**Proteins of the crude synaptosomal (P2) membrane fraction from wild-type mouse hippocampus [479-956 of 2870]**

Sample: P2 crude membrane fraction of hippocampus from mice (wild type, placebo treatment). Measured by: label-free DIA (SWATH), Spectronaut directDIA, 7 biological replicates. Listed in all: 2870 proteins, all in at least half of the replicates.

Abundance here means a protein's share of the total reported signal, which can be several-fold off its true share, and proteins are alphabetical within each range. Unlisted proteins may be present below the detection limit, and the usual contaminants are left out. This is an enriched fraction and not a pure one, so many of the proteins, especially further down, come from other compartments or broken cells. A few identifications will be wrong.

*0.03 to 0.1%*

A2ALL9 (Calcium-transporting ATPase)
Aak1
Abi1
Acsl6
Add2
Alcam
Atl1
Cct6a
Cd200
Chchd3
Ctnnb1
Cyb5r1
Dpysl4
Epb41l2
Etfdh
Fabp5
Gdi2
Gnb5
Hsd17b10
Impa1
Kif2a
Map1b
Napa
Naxe
Ncam2
Ndufa7
Ndufc2
Nrcam
Odr4
Ogdhl
Oxr1
Pafah1b2
Pcca
Pfkp
Pfn2
Plcb1
Psma7
Rack1
Rap1a
Rap1gds1
Rpl10a
Rpl13
Rpl14
Rps25
Rps6
Rps8
Sfxn1
Sgip1
Slc6a17
Syt7
Tcp1
Ube2v1/Ube2v2
Usp5

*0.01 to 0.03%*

2310061I04Rik
Abhd12
Abi2
Acad9
Acadm
Acly
Acot2/Acot1
Acot9/Acot10
Acp1
Acsbg1
Acsl1
Actn1
Actr1b
Actr3b
Adam22
Adam23
Adcy5
Adcy9
Add3
Afg3l2
Agap2
Agap3
Aifm1
Ak1
Ak5
Akr1a1
Akr1b1
Alb
Aldh1b1
Aldh7a1
Amigo1
Anxa11
Ap3b2
Arfgap1
Arhgap1
Arhgdia
Arl15
Arl6ip5
Arl8a
Arl8b
Armc1
Armc10
Asrgl1
Ass1
Atad3a
Atp1b3
Atp2b4
Atp6v1f
Atp6v1g2
Bcan
Bcas1
Bcat1
Bphl
Cab39
Cacna2d3
Cadm4
Calb1
Cap1
Cap2
Cask
Cbr1
Cct2
Cct5
Cct7
Cd47
Cd81
Cd9
Cdc42
Cdh13
Cdh2
Cds2
Chchd6
Cltb
Clu
Cmpk1
Cndp2
Cops7a
Coq9
Coro1c
Coro2b
Cotl1
Cox6a1
Cplx2
Cpne4
Cpne7
Csnk2a1
Csrp1
Cst3
Cyb5b
Cyfip1
Cyrib
Dars1
Dclk1
Dclk2
Dctn3
Ddost
Decr1
Dgkb
Diras2
Dlg1
Dlg3
Dlgap1
Dmac2l
Dnaja3
Dnajc11
Dnm3
Dpp10
Dpysl5
Dstn
Dync1li1
Eci1
Eef1b
Eef1g
Efhd2
Eif4a2
Elfn2
Elmo2
Endod1
Enoph1
Entpd2
Epha4
Epn1
Erp29
Exog
Fabp3
Fahd2a
Farp1
Fis1
Fkbp2
Flot2
Fus
Gabbr2
Gabra1
Gabrb1
Gabrb3
Gabrg2
Gad1
Gad2
Ganab
Gdap1
Gdap1l1
Git1
Gk
Glod4
Gmfb
Gna11
Gna13
Gnai1
Gnai2
Gnai3
Gpd1l
Gphn
Gpr158
Grhpr
Gria3
Grin2a
Grin2b
Grm2
Gsk3b
Gsta4
Hacd3
Hadh
Hapln1
Hba
Hdhd2
Hebp1
Hepacam
Hexb
Hibch
Hint1
Hnrnpa1
Hnrnpa3
Hnrnpd
Hnrnpk
Hpcal4
Hprt1
Hras/Nras
Hsd17b12
Hsd17b4
Hspa1a/Hspa1b
Hspa2
Hspa4l
Hsph1
Hycc2
Iars2
Idh1
Inpp5j
Iqsec1
Jam3
Kbtbd11
Kcna2
Kcnma1
Kctd12
Kras
L1cam
Lancl2
Lap3
Lingo1
Lonp1
Lrpprc
Lrrc57
Lrrc59
Lxn
Lynx1
Maob
Mapk3
Mapre3
Marcks
Mcts1
Me1
Me3
Mff
Mfn2
Mgll
Micu3
Mif
Mpc2
Mpp2
Mras
Mtatp8
Mtch1
Mtco1
Mtdh
Mtfp1
Mthfd1l
Mtx1
Mtx2
Myl12b/Myl9
Myl6
Ncald
Ncan
Nceh1
Ndrg4
Ndufa11
Ndufa2
Ndufa5
Ndufa6
Ndufb4
Ndufb7
Ndufs5
Nebl
Nectin1
Nfasc
Nlgn3
Npepps
Nptx1
Nptxr
Nrxn1
Ntm
Numbl
Oat
Ociad1
Ogt
Ola1
Opa3
P4hb
Pacs1
Pafah1b1
Pakap
Pals2
Park7
Pcbp1
Pcbp2
Pccb
Pcdh1
Pck2
Pcmt1
Pdcd6
Pde2a
Pdia6
Pdk2
Pdk3
Pdxk
Pex5l
Pgm1
Pgm2l1
Pin1
Pip5k1c
Pitpna
Pkp4
Plec
Plppr2
Plppr4
Por
Ppa1
Ppfia3
Ppib
Ppid
Ppm1e
Ppme1
Ppp1ca
Ppp1cb
Ppp1cc
Ppp1r7
Ppp2r2a
Ppp2r5e
Praf2
Prex2
Prkar2a
Prkar2b
Prkca
Prkcb
Prkce
Prkcsh
Psat1
Psd3
Psma4
Psma5
Psmb1
Psmb6
Ptk2b
Ptpa
Ptpra
Ptprs
Pygm
Q91YZ8 (Polyadenylate-binding protein)
Rab18
Rab1b
Rab21
Rab35
Rab3c
Rab5a
Rab5c
Rab6a
Rap2a
Rapgef4
Rasal1
Rdh14
Rgs7
Rhot1
Rida
Rims2
Rogdi
Rpl11
Rpl12
Rpl13a
Rpl15
Rpl17
Rpl22
Rpl23a
Rpl24
Rpl27
Rpl31
Rpl36
Rpl7
Rpl7a
Rplp2
Rpn1
Rps10
Rps13
Rps16
Rps19
Rps2
Rps20
Rps26
Rps3a
Rps4x
Rras
Rtn4
Rufy3
Ryr2
Sars1
Scamp1
Sccpdh
Sec22b
Septin2
Sh3glb2
Slc12a2
Slc1a4
Slc24a2
Slc25a1
Slc25a23
Slc25a51
Slc2a1
Slc30a3
Slc38a3
Slc5a3
Slc7a5
Slk
Smap1
Snap47
Snd1
Snx12
Snx3
Sptan1
Src
Sri
Ssr1
St13
Synpo
Tagln3
Tfg
Them4
Timm50
Tm9sf2
Tmem11
Tmem126a
Tmem30a
Tmem33
Tmem65
Tmem87a
Tmod2
Tmx2
Tmx4
Tomm40
Tpm1
Tpm3
Tpt1
Trappc3
Tst
Ttc7b
Twf2
Txn
Ube2l3
Ugp2
Usp46/Usp12
Vapb
Vat1
Wasl
Wdr13
Wdr37
Wdr7
Wipf3
Yars1
Ykt6